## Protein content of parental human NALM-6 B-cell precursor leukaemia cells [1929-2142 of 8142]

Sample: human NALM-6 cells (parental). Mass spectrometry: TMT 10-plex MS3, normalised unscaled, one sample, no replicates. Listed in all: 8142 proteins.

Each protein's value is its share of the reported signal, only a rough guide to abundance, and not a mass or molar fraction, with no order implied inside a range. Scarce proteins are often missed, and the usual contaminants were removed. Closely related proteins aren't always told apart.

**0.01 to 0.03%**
AARSD1 (Alanyl-tRNA editing protein Aarsd1)
ABCC1 (Multidrug resistance-associated protein 1)
ABCC4 (ATP-binding cassette sub-family C member 4)
ACOT7 (Cytosolic acyl coenzyme A thioester hydrolase)
ADD1 (Alpha-adducin)
ADRM1 (Proteasomal ubiquitin receptor ADRM1)
AK3 (GTP:AMP phosphotransferase AK3, mitochondrial)
AKR7A2 (Aflatoxin B1 aldehyde reductase member 2)
ALDH1B1 (Aldehyde dehydrogenase X, mitochondrial)
APAF1 (Apoptotic protease-activating factor 1)
APRT (Adenine phosphoribosyltransferase)
ARFGAP2 (ADP-ribosylation factor GTPase-activating protein 2)
ARID1B (AT-rich interactive domain-containing protein 1B)
ARIH1 (E3 ubiquitin-protein ligase ARIH1)
ARMT1 (Damage-control phosphatase ARMT1)
ATAD2B (ATPase family AAA domain-containing protein 2B)
ATG4B (Cysteine protease ATG4B)
ATL2 (Atlastin-2)
ATP1A3 (Sodium/potassium-transporting ATPase subunit alpha-3)
ATP5ME (ATP synthase F(0) complex subunit e, mitochondrial)
ATP5PF (ATP synthase peripheral stalk subunit F6, mitochondrial)
ATP6V1H (V-type proton ATPase subunit H)
BAZ2A (Bromodomain adjacent to zinc finger domain protein 2A)
BSG (Basigin)
CABIN1 (Calcineurin-binding protein cabin-1)
CALD1 (Caldesmon)
CARM1 (Histone-arginine methyltransferase CARM1)
CBL (E3 ubiquitin-protein ligase CBL)
CCZ1 (Vacuolar fusion protein CCZ1 homolog)
CDC42BPA (Serine/threonine-protein kinase MRCK alpha)
CDK2 (Cyclin-dependent kinase 2)
CDK5 (Cyclin-dependent kinase 5)
CDKAL1 (Threonylcarbamoyladenosine tRNA methylthiotransferase)
CHD1L (Chromodomain-helicase-DNA-binding protein 1-like)
CLIP2 (CAP-Gly domain-containing linker protein 2)
CLSPN (Claspin)
CLYBL (Citramalyl-CoA lyase, mitochondrial)
CNOT3 (CCR4-NOT transcription complex subunit 3)
CNPY2 (Protein canopy homolog 2)
COG4 (Conserved oligomeric Golgi complex subunit 4)
COG7 (Conserved oligomeric Golgi complex subunit 7)
COIL (Coilin)
COLGALT1 (Procollagen galactosyltransferase 1)
CSNK2B (Casein kinase II subunit beta)
CUTA (Protein CutA)
CWF19L2 (CWF19-like protein 2)
DARS2 (Aspartate--tRNA ligase, mitochondrial)
DBR1 (Lariat debranching enzyme)
DCP1A (mRNA-decapping enzyme 1A)
DDAH2 (Putative hydrolase DDAH2)
DDX55 (ATP-dependent RNA helicase DDX55)
DFFA (DNA fragmentation factor subunit alpha)
DGKA (Diacylglycerol kinase alpha)
DIAPH2 (Protein diaphanous homolog 2)
DIAPH3 (Protein diaphanous homolog 3)
DNAJC11 (DnaJ homolog subfamily C member 11)
DNAJC3 (DnaJ homolog subfamily C member 3)
EIF2D (Eukaryotic translation initiation factor 2D)
EMD (Emerin)
EMG1 (Ribosomal RNA small subunit methyltransferase NEP1)
EML4 (Echinoderm microtubule-associated protein-like 4)
ERCC3 (General transcription and DNA repair factor IIH helicase/translocase subunit XPB)
ERMP1 (Endoplasmic reticulum metallopeptidase 1)
EXOC8 (Exocyst complex component 8)
EXOSC7 (Exosome complex component RRP42)
EXOSC9 (Exosome complex component RRP45)
FAM91A1 (Protein FAM91A1)
FASTKD2 (FAST kinase domain-containing protein 2, mitochondrial)
FDXR (NADPH:adrenodoxin oxidoreductase, mitochondrial)
FMR1 (Fragile X messenger ribonucleoprotein 1)
FNBP4 (Formin-binding protein 4)
FOXK1 (Forkhead box protein K1)
FRG1 (Protein FRG1)
FXR2 (RNA-binding protein FXR2)
GAB1 (GRB2-associated-binding protein 1)
GALK1 (Galactokinase)
GGA1 (ADP-ribosylation factor-binding protein GGA1)
GIT1 (ARF GTPase-activating protein GIT1)
GORASP2 (Golgi reassembly-stacking protein 2)
GTF2B (Transcription initiation factor IIB)
GTF2E2 (Transcription initiation factor IIE subunit beta)
H2AFX (H2A histone family member X)
HACD3 (Very-long-chain (3R)-3-hydroxyacyl-CoA dehydratase 3)
HARS2 (Histidine--tRNA ligase, mitochondrial)
HAUS6 (HAUS augmin-like complex subunit 6)
HCLS1 (Hematopoietic lineage cell-specific protein)
HEATR3 (HEAT repeat-containing protein 3)
HERC1 (Probable E3 ubiquitin-protein ligase HERC1)
HIST1H3B (histone cluster 1 H3 family member b)
HOOK3 (Protein Hook homolog 3)
IKZF1 (DNA-binding protein Ikaros)
INF2 (Inverted formin-2)
INPP5B (Type II inositol 1,4,5-trisphosphate 5-phosphatase)
IRF2BP1 (Interferon regulatory factor 2-binding protein 1)
IRGQ (Immunity-related GTPase family Q protein)
ITPR1 (Inositol 1,4,5-trisphosphate-gated calcium channel ITPR1)
IVNS1ABP (Influenza virus NS1A-binding protein)
IWS1 (Protein IWS1 homolog)
JAK1 (Tyrosine-protein kinase JAK1)
KDM3A (Lysine-specific demethylase 3A)
KEAP1 (Kelch-like ECH-associated protein 1)
KIDINS220 (Kinase D-interacting substrate of 220 kDa)
KNOP1 (Lysine-rich nucleolar protein 1)
LEF1 (Lymphoid enhancer-binding factor 1)
LRRC8C (Volume-regulated anion channel subunit LRRC8C)
MAK16 (Protein MAK16 homolog)
MAP2K1 (Dual specificity mitogen-activated protein kinase kinase 1)
MAP2K3 (Dual specificity mitogen-activated protein kinase kinase 3)
MBD1 (Methyl-CpG-binding domain protein 1)
MESD (LRP chaperone MESD)
METTL3 (N(6)-adenosine-methyltransferase catalytic subunit METTL3)
MLH1 (DNA mismatch repair protein Mlh1)
MPP7 (MAGUK p55 subfamily member 7)
MRPL1 (Large ribosomal subunit protein uL1m)
MRPS35 (Small ribosomal subunit protein mS35)
MYB (Transcriptional activator Myb)
MYO1B (Unconventional myosin-Ib)
NAPG (Gamma-soluble NSF attachment protein)
NCK1 (SH2/SH3 adapter protein NCK1)
NDUFV3 (NADH dehydrogenase [ubiquinone] flavoprotein 3, mitochondrial)
NFKB2 (Nuclear factor NF-kappa-B p100 subunit)
NFXL1 (NF-X1-type zinc finger protein NFXL1)
NIPSNAP1 (Protein NipSnap homolog 1)
NR2C2 (Nuclear receptor subfamily 2 group C member 2)
NSD1 (Histone-lysine N-methyltransferase, H3 lysine-36 specific)
NSRP1 (Nuclear speckle splicing regulatory protein 1)
OPTN (Optineurin)
OS9 (Protein OS-9)
OSBPL9 (Oxysterol-binding protein-related protein 9)
PATL1 (Protein PAT1 homolog 1)
PAXBP1 (PAX3- and PAX7-binding protein 1)
PCIF1 (mRNA (2'-O-methyladenosine-N(6)-)-methyltransferase)
PFDN5 (Prefoldin subunit 5)
PGAM5 (Serine/threonine-protein phosphatase PGAM5, mitochondrial)
PIK3C3 (Phosphatidylinositol 3-kinase catalytic subunit type 3)
PIK3CA (Phosphatidylinositol 4,5-bisphosphate 3-kinase catalytic subunit alpha isoform)
PIK3CG (Phosphatidylinositol 4,5-bisphosphate 3-kinase catalytic subunit gamma isoform)
PITPNA (Phosphatidylinositol transfer protein alpha isoform)
PLK1 (Serine/threonine-protein kinase PLK1)
POLR2E (DNA-directed RNA polymerases I, II, and III subunit RPABC1)
POLR3B (DNA-directed RNA polymerase III subunit RPC2)
POR (NADPH--cytochrome P450 reductase)
PPIF (Peptidyl-prolyl cis-trans isomerase F, mitochondrial)
PPP1R21 (Protein phosphatase 1 regulatory subunit 21)
PPP6R1 (Serine/threonine-protein phosphatase 6 regulatory subunit 1)
PRKCB (Protein kinase C beta type)
PRKCD (Protein kinase C delta type)
PRRC2B (Protein PRRC2B)
PSMD5 (26S proteasome non-ATPase regulatory subunit 5)
PYCARD (Apoptosis-associated speck-like protein containing a CARD)
RAC1 (Ras-related C3 botulinum toxin substrate 1)
RASA2 (Ras GTPase-activating protein 2)
RBM27 (RNA-binding protein 27)
REXO4 (RNA exonuclease 4)
RFTN1 (Raftlin)
RFX5 (DNA-binding protein RFX5)
RNASEH2A (Ribonuclease H2 subunit A)
RPL29 (Large ribosomal subunit protein eL29)
RPRD1B (Regulation of nuclear pre-mRNA domain-containing protein 1B)
RPS21 (Small ribosomal subunit protein eS21)
RPS27 (Small ribosomal subunit protein eS27)
RRAGC (Ras-related GTP-binding protein C)
RRP9 (U3 small nucleolar RNA-interacting protein 2)
RSBN1L (Lysine-specific demethylase RSBN1L)
SASH3 (SAM and SH3 domain-containing protein 3)
SCAF4 (SR-related and CTD-associated factor 4)
SCAMP3 (Secretory carrier-associated membrane protein 3)
SCCPDH (Saccharopine dehydrogenase-like oxidoreductase)
SDAD1 (Protein SDA1 homolog)
SEC24D (Protein transport protein Sec24D)
SF3B6 (Splicing factor 3B subunit 6)
SHCBP1 (SHC SH2 domain-binding protein 1)
SHMT1 (Serine hydroxymethyltransferase, cytosolic)
SLC25A13 (Electrogenic aspartate/glutamate antiporter SLC25A13, mitochondrial)
SLC25A6 (ADP/ATP translocase 3)
SORBS1 (Sorbin and SH3 domain-containing protein 1)
SPAST (Spastin)
SPTBN2 (Spectrin beta chain, non-erythrocytic 2)
SRPK2 (SRSF protein kinase 2)
STAG1 (Cohesin subunit SA-1)
STAP1 (Signal-transducing adaptor protein 1)
STAT6 (Signal transducer and activator of transcription 6)
SYAP1 (Synapse-associated protein 1)
TAF15 (TATA-binding protein-associated factor 2N)
TAP1 (Antigen peptide transporter 1)
TAP2 (Antigen peptide transporter 2)
TARS2 (Threonine--tRNA ligase, mitochondrial)
TBC1D1 (TBC1 domain family member 1)
TBCB (Tubulin-folding cofactor B)
TBCD (Tubulin-specific chaperone D)
TIPRL (TIP41-like protein)
TLK2 (Serine/threonine-protein kinase tousled-like 2)
TMED9 (Transmembrane emp24 domain-containing protein 9)
TOMM34 (Mitochondrial import receptor subunit TOM34)
TRMT6 (tRNA (adenine(58)-N(1))-methyltransferase non-catalytic subunit TRM6)
TRNT1 (CCA tRNA nucleotidyltransferase 1, mitochondrial)
TSC22D4 (TSC22 domain family protein 4)
TSN (Translin)
TTC27 (Tetratricopeptide repeat protein 27)
UBE4A (Ubiquitin conjugation factor E4 A)
UHRF2 (E3 ubiquitin-protein ligase UHRF2)
UQCRB (Cytochrome b-c1 complex subunit 7)
USP3 (Ubiquitin carboxyl-terminal hydrolase 3)
VPS11 (Vacuolar protein sorting-associated protein 11 homolog)
VPS18 (Vacuolar protein sorting-associated protein 18 homolog)
VPS33B (Vacuolar protein sorting-associated protein 33B)
VTA1 (Vacuolar protein sorting-associated protein VTA1 homolog)
WDR48 (WD repeat-containing protein 48)
WDR5 (WD repeat-containing protein 5)
WDR82 (WD repeat-containing protein 82)
YARS2 (Tyrosine--tRNA ligase, mitochondrial)
ZC3H4 (Zinc finger CCCH domain-containing protein 4)
ZCCHC11 (zinc finger CCHC-type containing 11)
ZFYVE16 (Zinc finger FYVE domain-containing protein 16)